## BORCS7 (BLOC-1-related complex subunit 7) in Homo sapiens

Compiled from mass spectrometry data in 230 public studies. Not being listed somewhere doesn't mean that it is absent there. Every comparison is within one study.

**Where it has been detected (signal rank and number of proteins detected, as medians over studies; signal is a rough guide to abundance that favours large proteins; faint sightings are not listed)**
• iPSC-derived dopaminergic neurons: no. 1200 of 8800 (1 study)
• NT2 cells: no. 930 of 2200 (1 study)
• hepatocyte-like cells: no. 1200 of 3300 (1 study)
• soleus muscle: no. 1600 of 5800 (1 study)
• motor cortex: no. 1200 of 3000 (1 study)
• adrenal medulla: no. 1100 of 2400 (1 study)
• skin organoid epidermis: no. 2000 of 7100 (1 study)
• neutrophils: no. 1600 of 4100 (2 studies, 1100 to 2100)
• hepatic progenitor cells: no. 1500 of 3400 (1 study)
• monocytes: no. 1600 of 3900 (1 study)
• leukemic stem/progenitor cells: no. 2600 of 7800 (1 study)
• iPSC-derived midbrain dopaminergic neurons: no. 2700 of 6800 (2 studies, 2000 to 3400)
• colon organoids: no. 2700 of 6800 (1 study)
• head and neck squamous cell carcinoma tumor: no. 3200 of 9200 (1 study)
• iPSC-derived macrophages: no. 2700 of 6400 (2 studies, 1800 to 3600)
• mesenchymal stem cells: no. 3000 of 7500 (1 study)
• peripheral blood mononuclear cells: no. 2700 of 5900 (2 studies, 1800 to 3500)
• blood neutrophils: no. 2200 of 4000 (1 study)
• mobilized peripheral blood CD34+ cells: no. 3300 of 8300 (1 study)
• skull: no. 2600 of 5100 (1 study)
• stem cell-derived islets: no. 2500 of 4700 (1 study)
• THP-1 macrophages: no. 2800 of 5600 (2 studies, 2600 to 3000)
• MV4-11 cells: no. 3200 of 7000 (4 studies, 2600 to 5500)
• peripheral blood leukemia cells: no. 2900 of 5700 (2 studies, 1900 to 3900)
• vertebra: no. 2900 of 5700 (1 study)
• dermal fibroblasts: no. 2900 of 5900 (3 studies, 2400 to 5300)
• lymphoma cell lines: no. 3700 of 9100 (1 study)
• 143B cells: no. 2600 of 4500 (1 study)
• Ramos cells: no. 3200 of 6700 (2 studies, 2200 to 4100)
• monocyte-derived macrophages: no. 3000 of 5700 (2 studies, 2700 to 3200)
• bronchoalveolar lavage fluid: no. 2700 of 4600 (1 study)
• MM.1S cells: no. 3300 of 6800 (5 studies, 3200 to 5500)
• frontal cortex: no. 3000 of 5500 (2 studies, 1900 to 4100)
• lentoid bodies: no. 3700 of 8700 (1 study)
• organotypic epidermis: no. 3300 of 6700 (1 study)
• PL-21 cells: no. 3100 of 5700 (1 study)
• AMO-1 cells: no. 3000 of 5300 (1 study)
• hippocampus: no. 2700 of 4100 (1 study)
• HT-1080 cells: no. 3000 of 5000 (1 study)
• MD55A3 cells: no. 3700 of 7700 (1 study)
• endothelial colony forming cells: no. 3800 of 8300 (1 study)
• SIG-M5 cells: no. 3200 of 5800 (1 study)
• AML cells: no. 3400 of 6300 (2 studies, 3300 to 3500)
• pelvis bone marrow: no. 3200 of 5500 (1 study)
• MOLM-13 cells: no. 3300 of 5800 (3 studies, 1900 to 5500)
• memory T cells: no. 3200 of 5500 (1 study)
• RCC4 cells: no. 3500 of 6300 (1 study)
• SH-SY5Y cells: no. 3800 of 7500 (7 studies, 1900 to 6500)
• SK-N-BE(2) cells: no. 3800 of 7600 (1 study)
• cultured adipocytes: no. 3400 of 6000 (1 study)
• iPSC-derived retinal pigment epithelium: no. 3800 of 7600 (1 study)
• lung adenocarcinoma cells: no. 3700 of 7100 (2 studies, 3100 to 4300)
• neural progenitor cells: no. 3800 of 7500 (2 studies, 3100 to 4600)
• A431 cells: no. 3500 of 6200 (2 studies, 2800 to 4300)
• cerebral organoids: no. 3700 of 6800 (4 studies, 2500 to 4900)
• EBC-1 cells: no. 3800 of 7100 (1 study)
• pancreatic islets: no. 3700 of 6900 (1 study)
• N/TERT-1 keratinocytes: no. 3700 of 6900 (1 study)
• MCF-7 cells: no. 3700 of 6700 (6 studies, 1600 to 5200)
• T cells: no. 3200 of 5100 (1 study)
• cerebral cortex: no. 3400 of 5500 (2 studies, 2900 to 3800)
• Kasumi-1 cells: no. 3500 of 5900 (1 study)
• pelvis: no. 3300 of 5400 (1 study)
• A375 cells: no. 3900 of 7400 (2 studies, 2600 to 5300)
• germinal vesicle oocytes: no. 3500 of 6000 (1 study)
• SW480 cells: no. 4100 of 8200 (2 studies, 3900 to 4300)
• iPSC-derived myoblasts: no. 3500 of 5700 (1 study)
• HEK293T cells: no. 3900 of 7400 (9 studies, middle half 3700 to 4300)
• naive T cells: no. 3400 of 5400 (1 study)
• SKM-1 cells: no. 3600 of 6000 (1 study)
• SW620 cells: no. 4100 of 7900 (1 study)
• CD34+ hematopoietic stem/progenitor cells: no. 3800 of 7000 (1 study)
• HL-60 cells: no. 3400 of 5400 (3 studies, 1100 to 3800)
• pancreas: no. 3400 of 5400 (2 studies, 2600 to 4200)
• U2OS cells: no. 4100 of 7600 (5 studies, 3100 to 4500)
• induced neurons: no. 4400 of 8700 (2 studies, 3800 to 4900)
• cortical organoids: no. 3300 of 4900 (1 study)
• HFFF2 cells: no. 3900 of 6700 (1 study)
• MFM223 and MDA-MB-231 cells: no. 4000 of 6900 (1 study)
• prostate cancer organoids: no. 4000 of 7100 (1 study)
• PANC-1 cells: no. 4300 of 8200 (2 studies, 4200 to 4500)
• exocrine pancreas: no. 3700 of 5800 (2 studies, 3400 to 3900)
• vertebra bone marrow: no. 3500 of 5400 (1 study)
• foreskin fibroblasts: no. 4100 of 7200 (1 study)
• OCI-AML3 cells: no. 3700 of 6000 (1 study)
• SUM159PT cells: no. 3500 of 5300 (1 study)
• ML-2 cells: no. 3700 of 5800 (1 study)
• iPSC-derived cardiomyocytes: no. 3900 of 6500 (3 studies, 1000 to 6200)
• NB4 cells: no. 3700 of 6000 (1 study)
• PLB-985 cells: no. 3700 of 5900 (1 study)
• breast tumor: no. 3400 of 4900 (1 study)
• Jurkat cells: no. 4100 of 7200 (6 studies, 2700 to 6400)
• HMy2.C1R cells: no. 4300 of 7700 (1 study)
• EOL-1 cells: no. 3800 of 5900 (1 study)
• synovial fibroblasts: no. 3800 of 6000 (1 study)
• Huh7 cells: no. 4500 of 8200 (3 studies, 4300 to 6200)
• mammary xenograft tumor (Homo sapiens with Mus musculus): no. 4500 of 8100 (1 study)
• QBI-293 cells: no. 4200 of 7000 (1 study)
• iPSC-derived microglia: no. 4100 of 6700 (2 studies, 3700 to 4600)
• OCI-AML2 cells: no. 3900 of 6100 (1 study)
• HCT116 cells: no. 4000 of 6100 (6 studies, 2800 to 5700)
• cancer cell lines: no. 4400 of 7300 (1 study)
• LS1034 cells: no. 4600 of 7900 (1 study)
• MOLT-4 cells: no. 4000 of 6100 (1 study)
• Mono-Mac-6 cells: no. 4000 of 6000 (1 study)
• ovarian clear cell carcinoma cells: no. 4100 of 6100 (1 study)
• OCI-AML5 cells: no. 4000 of 5900 (1 study)
• articular chondrocytes: no. 4400 of 7200 (1 study)
• Flp-In 293 cells: no. 4600 of 7700 (1 study)
• OVCAR-8 cells: no. 4300 of 6600 (1 study)
• SD-1 cells: no. 4000 of 5700 (1 study)
• A549 cells: no. 4900 of 8700 (4 studies, 3100 to 6000)
• medulloblastoma: no. 4800 of 8200 (1 study)
• U-87 MG cells: no. 4500 of 7400 (1 study)
• embryonic stem cells: no. 4800 of 8400 (2 studies, 3100 to 6600)
• ovarian tumor: no. 4500 of 7300 (1 study)
• medulloblastoma tumor: no. 4800 of 8300 (1 study)
• RKO cells: no. 4600 of 7400 (1 study)
• HEK293 cells: no. 4600 of 7300 (13 studies, middle half 3800 to 5000)
• A2780 cells: no. 4600 of 7300 (1 study)
• iPSC-derived neuronal cells: no. 4700 of 7600 (1 study)
• HAP1 cells: no. 4700 of 7400 (2 studies, 4300 to 5000)
• liver: no. 4700 of 7500 (2 studies, 4000 to 5500)
• prefrontal cortex: no. 5100 of 8500 (1 study)
• iPSC-derived midbrain progenitor cells: no. 4500 of 6700 (1 study)
• LNCaP cells: no. 4900 of 7800 (2 studies, 4300 to 5500)
• embryoid bodies: no. 4700 of 7200 (1 study)
• aortic endothelial cells: no. 5200 of 8600 (1 study)
• MDA-MB-231 cells: no. 5400 of 9300 (4 studies, 2800 to 6700)
• NB1 cells: no. 5100 of 8300 (2 studies, 4200 to 6100)
• DLD-1 cells: no. 5400 of 9300 (2 studies, 4800 to 6000)
• OPM-2 cells: no. 5100 of 8100 (1 study)
• U937 cells: no. 4900 of 7300 (1 study)
• SU.86.86 cells: no. 5100 of 7900 (1 study)
• A-498 cells: no. 5000 of 7400 (1 study)
• hESC-derived organoids: no. 4900 of 7200 (1 study)
• cardiac endothelial cells: no. 5300 of 8400 (1 study)
• HEK293 Flp-In cells: no. 5400 of 8400 (1 study)
• KYSE-270 cells: no. 5300 of 8300 (1 study)
• OV231 cells: no. 5000 of 7200 (1 study)
• HepG2 cells: no. 5400 of 8200 (4 studies, 4900 to 6100)
• induced pluripotent stem cells: no. 5300 of 7800 (4 studies, 5100 to 5400)
• PC-3 cells: no. 5500 of 8300 (2 studies, 4900 to 6000)
• COR-L24 cells: no. 5600 of 8500 (1 study)
• RC-K8 cells: no. 5400 of 7800 (1 study)
• lung endothelial cells: no. 5700 of 8500 (1 study)
• MCF10A cells: no. 5700 of 8400 (2 studies, 5000 to 6300)
• liver endothelial cells: no. 5700 of 8400 (1 study)
• HaCaT cells: no. 5900 of 9000 (2 studies, 5600 to 6200)
• iPSC-derived neural cells: no. 5700 of 8300 (1 study)
• blood outgrowth endothelial cells: no. 5800 of 8300 (1 study)
• NCI-H929 cells: no. 5800 of 8500 (1 study)
• PSN1 cells: no. 6000 of 8900 (1 study)
• brain endothelial cells: no. 5900 of 8500 (1 study)
• kidney endothelial cells: no. 5900 of 8500 (1 study)
• A549 cells (Homo sapiens with Influenza A virus): no. 6000 of 8600 (1 study)
• HUVEC: no. 6100 of 8900 (2 studies, 5700 to 6400)
• colorectal tumor: no. 6500 of 10000 (1 study)
• SNU-C5 cells (Homo sapiens with Escherichia coli): no. 6300 of 9100 (1 study)
• HT-29 cells: no. 6400 of 9100 (3 studies, 5200 to 6400)
• LS180 cells: no. 7200 of 11000 (1 study)

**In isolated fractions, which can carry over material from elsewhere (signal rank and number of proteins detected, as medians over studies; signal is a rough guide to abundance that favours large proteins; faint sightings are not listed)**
• HEK293T cells, lysosomes: no. 530 of 2700 (1 study)
• NGP cells, plasma membrane: no. 860 of 5500 (1 study)
• NB-EBC1 cells, plasma membrane: no. 850 of 5000 (1 study)
• SH-SY5Y cells, plasma membrane: no. 1000 of 4600 (1 study)
• neuroblastoma xenograft, plasma membrane: no. 1100 of 4400 (1 study)
• NLF cells, plasma membrane: no. 1200 of 4300 (1 study)
• NBL-S cells, plasma membrane: no. 1300 of 4800 (1 study)

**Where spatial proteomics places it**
• lysosome: HEK293 cells, iNeurons
• endoplasmic reticulum (UniProt gives lysosome): A549 cells
• cytoplasm (UniProt gives lysosome): liver

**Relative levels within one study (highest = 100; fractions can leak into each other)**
• haematopoietic and lymphoid cancer cell lines 100, prostate cancer cell lines 89, biliary tract cancer cell lines 85, endometrium cancer cell lines 70, down to thyroid cancer cells 28
• Kupffer cells 100, hepatic stellate cells 14, liver sinusoidal endothelial cells 2
• PL-21 cells 100, MOLM-13 cells 89, SIG-M5 cells 88, MM1 cells 77, down to HEL92.1.7 cells 22
• PH5CM-LTb1 cells 100, PH5CH-LTm cells 80, PH5CH cells 60, Huh7 cells 51, down to Huh-6 cells 5

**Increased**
• human A375 melanoma cells; gemcitabine (20 nM, 24 h) vs untreated: 1.6-fold (n=3)
• human A375 melanoma cells; vemurafenib (24 h) vs untreated: 2-fold (n=3)
• human A549-ACE2 cells; tubercidin vs DMSO, SARS-CoV infected: 1.5-fold (n=4)
• embryoid bodies differentiated from human hi12 iPSCs vs human hi12 induced pluripotent stem cells; embryoid bodies vs iPSCs: 1.5-fold (n=3)
• CD34-positive hematopoietic stem cells from mobilized peripheral blood of healthy donors, expanded in vitro; 14 days on 3D PDMS scaffolds vs day 0: 1.6-fold (n=4)
• human HT29 colorectal cancer cells; PHD2 and GSTP1 double knockout vs control: 1.7-fold (n=3)
• human iPSC-derived NGN2-induced glutamatergic neurons; differentiation time point 10 vs time point 1: 4.2-fold (n=2)
• human iPSC-derived cells carrying doxycycline-inducible NGN2, cultured feeder-free; day 7 of neuronal induction vs undifferentiated iPSCs: 2.5-fold (n=3)
• human iPSC-derived cells carrying doxycycline-inducible NGN2, cultured feeder-free; day 14 of neuronal induction vs undifferentiated iPSCs: 2.1-fold (n=3)
• human NGN3-inducible iPSC-derived neurons (NGN3m line) differentiated in culture; day 5 vs day 0 of doxycycline-induced NGN3 differentiation: 1.8-fold (n=3)
• human NGN3-inducible iPSC-derived neurons (NGN3m line) differentiated in culture; day 5 vs day 3 of doxycycline-induced NGN3 differentiation: 1.6-fold (n=3)
• human Ff-I01 iPSCs differentiated into hepatocyte-like cells in 2D culture; day 9 of differentiation vs day 0 iPSCs: 1.7-fold (n=3)
• human Ff-I01 iPSCs differentiated into hepatocyte-like cells in 2D culture; day 11 of differentiation vs day 0 iPSCs: 1.8-fold (n=3)
• human Ff-I01 iPSCs differentiated into hepatocyte-like cells in 2D culture; day 13 of differentiation vs day 0 iPSCs: 2.2-fold (n=3)
• human Ff-I01 iPSCs differentiated into hepatocyte-like cells in 2D culture; day 17 of differentiation vs day 0 iPSCs: 3.8-fold (n=2)
• human Ff-I01 iPSCs differentiated into hepatocyte-like cells in 2D culture; day 21 of differentiation vs day 0 iPSCs: 2.2-fold (n=3)
• human MCF-7 breast cancer cells; FGF2 (24 h) vs control: 1.7-fold (n=3)
• human MCF-7 breast cancer cells; FGF4 (24 h) vs control: 1.6-fold (n=3)
• human OMM2.5 uveal melanoma cells expressing Cas9 with a doxycycline-inducible CDS2 sgRNA; doxycycline-induced CDS2 knockout vs DMSO vehicle: 1.6-fold (n=3)
• human ReNcell neural stem cells differentiated into neurons; day 3 vs day 0 of neuronal induction, 2D culture: 1.4-fold (n=2)
• human ReNcell neural stem cells differentiated into neurons; day 8 vs day 0 of neuronal induction, 2D culture: 1.7-fold (n=2)
• human ReNcell neural stem cells differentiated into neurons; day 18 vs day 0 of neuronal induction, 2D culture: 1.5-fold (n=2)
• human SH-SY5Y neuroblastoma cells; differentiated vs undifferentiated, wild type: 1.8-fold (n=3)
• human SH-SY5Y neuroblastoma cells; differentiation for 10 days vs undifferentiated, wild type: 1.9-fold (n=3)
• PMA-differentiated human THP-1 macrophages vs human THP-1 cells; PMA-differentiated M0 macrophages vs undifferentiated THP-1 monocytes: 2.5-fold (n=3)
• human U251 glioblastoma cells under continuous temozolomide treatment; temozolomide for 6 days vs untreated: 1.6-fold (n=5)

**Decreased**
• primary B cells isolated from human peripheral blood and cultured; EBV infection (4 days) vs uninfected: 1.7-fold (n=3)
• primary B cells isolated from human peripheral blood and cultured; EBV infection (7 days) vs uninfected: 1.9-fold (n=3)
• primary B cells isolated from human peripheral blood and cultured; EBV infection (14 days) vs uninfected: 1.9-fold (n=3)
• primary B cells isolated from human peripheral blood and cultured; EBV infection (28 days) vs uninfected: 1.8-fold (n=3)
• human DLD-1 colorectal cancer cells; WEHI-092 (10 µM, 6 h) vs DMSO: 1.6-fold (n=5)
• human DLD-1 colorectal adenocarcinoma cells; WEHI-092 (6 h) vs DMSO: 1.6-fold (n=5)
• human gingival fibroblasts cultured in vitro; HSV-1 infection 36 h vs 0 h: 1.9-fold (n=3)
• human gingival fibroblasts cultured in vitro; HSV-1 infection 48 h vs 0 h: 1.9-fold (n=3)
• human gingival fibroblasts cultured in vitro; HSV-1 infection 72 h vs 0 h: 1.7-fold (n=3)
• human HEK293 cells; BI03058451 (1 µM, 24 h) vs DMSO: 1.3-fold (n=3)
• human HEK293 cells; cycloheximide (100 µg/ml, 24 h) vs DMSO: 1.3-fold (n=3)
• human HEK293 cells; CC-885 (1 µM, 24 h) vs DMSO: 1.3-fold (n=3)
• human HEK293T cells; MG132 vs DMSO in cysteine-free medium: 1.5-fold (n=4)
• lysosomes purified from human HEK293T cells; LYSET knockout vs wild type: 3.6-fold (n=3)
• immature hepatocytes (day 16 of differentiation) derived from human embryonic stem cells; HNF4A DNA-binding domain deletion vs wild type, at day 16: 1.6-fold (n=4)
• human induced pluripotent stem cells 201B7 vs human dermal fibroblasts HDF1388 in culture; iPSC 201B7 vs parental dermal fibroblasts: 1.8-fold (n=3)
• small extracellular vesicles from the supernatant of human iPSC-derived astrocytes; JC polyomavirus infection (day 28) vs mock infection: 1.6-fold (n=4)
• lysosomes isolated by Lyso-IP from human K562 CRISPRi cells (total lysosomal extract); ATP6V1E1 knockdown vs non-targeting control: 1.9-fold (n=3)
• human PC3 prostate cancer cells vs human RWPE-1 benign prostate epithelial cells; PC3 prostate cancer cells vs benign RWPE-1 cells, both in MEM: 2-fold (n=3)
• human induced pluripotent stem cell-derived retinal pigment epithelium monolayers; 48 h after enzymatic dissociation vs undissociated monolayer: 1.5-fold (n=3)

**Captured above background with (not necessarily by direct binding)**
• anti-V5 pull-downs from human A549 cells expressing doxycycline-induced V5-tagged proteins; V5-BORCS8 pull-down vs V5-EGFP pull-down, both without IFNα: quantified only in BORCS8 mock (n=2)
• streptavidin pull-downs of biotinylated proteins from human Flp-In T-REx 293 cells expressing TurboID fusions; TurboID-TMEM192 vs cytosolic TurboID-NES, both after starvation and replenishment: quantified only in TMEM192 replenished (n=3)
• lysosome immunoprecipitations from human 293T cells expressing tagged TMEM192; TMEM192-3xHA vs TMEM192-2xFLAG IP, in parental cells: quantified only in PAR HA LysoIP (n=4)
• streptavidin pull-downs of APEX2-biotinylated proteins from human HEK293T cells; lysosomal APEX2 (LAMP1) vs cytosolic APEX2 (NES): 8.6-fold (n=3)
• streptavidin pull-downs of APEX2-biotinylated proteins from human HEK293T cells; late endosome/lysosome APEX2 (LAMTOR1) vs cytosolic APEX2 (NES): 7-fold (n=3)

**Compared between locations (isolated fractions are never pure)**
• Homo sapiens A549 cells; late vs early endosomes, infected without amphotericin B: 3.1-fold higher (n=3)
• Homo sapiens; HepG2 cells vs PH5CH hepatocytes: 2.9-fold lower (n=3)
• Homo sapiens; skull vs pelvis: 1.6-fold higher (n=15)

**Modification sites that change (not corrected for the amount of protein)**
• S45 phosphorylation (Q96B45): human cardiac myocytes (HCM) in culture; 10% serum (10 min) vs untreated: 3.2-fold higher (n=4)
• S45 phosphorylation (Q96B45): human D425 medulloblastoma cells; Prostetin (250 nM, 1 h) vs DMSO, both stimulated with bFGF: 1.4-fold lower (n=3)
• S45 phosphorylation (Q96B45): human HEK293 cells; 14H SGK inhibitor vs DMSO, both with IGF1: 1.9-fold higher (n=3)
• S45 phosphorylation (Q96B45): human Jurkat T cells; activation for 6 h vs unstimulated: 1.8-fold lower (n=3)
• S45 phosphorylation (Q96B45): human Jurkat T cells; activation for 18 h vs unstimulated: 2.3-fold lower (n=3)
• S45 phosphorylation (Q96B45): human OVCAR5 ovarian cancer cells; cisplatin for 24 h vs untreated, V5-CT45 cells: 1.7-fold lower (n=4)